# Sipa1l2 Signal-induced proliferation-associated 1-like protein 2, Rattus norvegicus [Q5JCS6]

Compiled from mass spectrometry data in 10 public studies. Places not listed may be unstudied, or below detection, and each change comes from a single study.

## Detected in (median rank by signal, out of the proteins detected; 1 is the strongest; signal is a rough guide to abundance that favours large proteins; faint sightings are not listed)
- spinal cord	rank 2300 of 5500 (2 studies, 2200 to 2500)
- heart	rank 3300 of 6500 (2 studies, 2700 to 3900)
- primitive heart tube	rank 3800 of 7100 (1 study)
- cerebellar white matter	rank 3200 of 4900 (1 study)
- cerebellum molecular layer	rank 3600 of 5100 (1 study)
- INS-1E cells	rank 5200 of 10000 (1 study)
- hippocampus	rank 5100 of 8500 (2 studies, 4700 to 5500)

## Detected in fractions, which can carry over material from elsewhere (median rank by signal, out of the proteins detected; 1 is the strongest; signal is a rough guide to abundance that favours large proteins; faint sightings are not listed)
- INS-1E cells, nucleus	rank 1500 of 9300 (1 study)

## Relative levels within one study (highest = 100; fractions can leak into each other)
- fractions of INS-1E cells: nucleus 100, whole 11, cytoplasm 10, membranes 9

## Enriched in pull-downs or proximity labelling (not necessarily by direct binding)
- RFP-Trap pull-downs from neonatal rat ventricular myocytes; PDE3A1-mCherry pull-down vs mCherry alone: quantified only in PDE3A1 bait (n=3)
- RFP-Trap pull-downs from neonatal rat ventricular myocytes; PDE3A2-mCherry pull-down vs mCherry alone: quantified only in PDE3A2 bait (n=3)

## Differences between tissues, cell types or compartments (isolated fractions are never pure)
- Rattus norvegicus INS-1E cells; nucleus vs total lysate: 8.9× higher (n=3)